**CUL3 Cullin-3, Saccharomyces cerevisiae**

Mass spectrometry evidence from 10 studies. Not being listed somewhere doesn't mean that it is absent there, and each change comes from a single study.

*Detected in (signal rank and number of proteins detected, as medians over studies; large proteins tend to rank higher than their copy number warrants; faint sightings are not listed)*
• cultured cells: #2200 of 4100 (6 studies, 1700 to 3200)

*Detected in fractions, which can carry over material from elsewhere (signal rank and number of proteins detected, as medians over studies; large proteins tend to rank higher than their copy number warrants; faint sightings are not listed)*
• cultured cells, chromatin: #1300 of 4600 (1 study)

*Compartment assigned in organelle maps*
• cytosol: yeast cells

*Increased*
• 8 mM DTT (2 h) vs untreated [whole-cell homogenate of Saccharomyces cerevisiae (strain SSY122) cells grown in SCD medium]: 2.4× (n=3)

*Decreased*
• prior heat shock vs no heat shock, 1 h glucose starvation [haploid Saccharomyces cerevisiae cells grown in SCD medium]: 1.7× (n=4)

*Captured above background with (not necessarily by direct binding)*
• UV-crosslinked photoreactive cholesterol pull-down vs non-crosslinked control [cytosol fraction of Saccharomyces cerevisiae enriched for sterol-binding proteins, captured with photoreactive clickable cholesterol]: 4.7× (n=4)